Title: Drosophila melanogaster CG2023 (CG2023, isoform A) [Q9VNI9]

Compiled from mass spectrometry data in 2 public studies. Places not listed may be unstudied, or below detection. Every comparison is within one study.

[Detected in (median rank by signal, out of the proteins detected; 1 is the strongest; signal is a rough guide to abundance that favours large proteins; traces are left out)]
* S2R+ cells | no. 1900 of 4200 (1 study)

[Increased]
* Fl(2)d knockdown vs lacZ control knockdown [Drosophila S2R+ cells]: 1.6x (n=4)

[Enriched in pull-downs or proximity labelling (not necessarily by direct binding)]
* cytosolic V5-TurboID vs lacZ without TurboID [NeutrAvidin pull-downs of biotinylated proteins from fat body of Drosophila melanogaster larvae 6 h after wing imaginal disc ablation]: quantified only in cytosolic V5-TurboID (n=3)
* cytosolic V5-TurboID vs lacZ without TurboID [NeutrAvidin pull-downs of biotinylated proteins from fat body of non-ablated Drosophila melanogaster larvae, sampled at the 0 h time point]: quantified only in cytosolic V5-TurboID (n=3)